Title: ydfF Uncharacterized HTH-type transcriptional regulator YdfF in Bacillus subtilis [P96683]

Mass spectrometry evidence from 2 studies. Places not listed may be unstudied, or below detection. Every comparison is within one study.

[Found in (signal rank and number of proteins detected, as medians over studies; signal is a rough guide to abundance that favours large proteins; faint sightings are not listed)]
  cultured cells | #1100 of 1700 (1 study)

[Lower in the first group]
  20 h vs 8 h of biofilm growth — pellicle biofilm of Bacillus subtilis NCIB 3610 — 2.2-fold (n=3)
  32 h vs 8 h of biofilm growth — pellicle biofilm of Bacillus subtilis NCIB 3610 — 3.6-fold (n=3)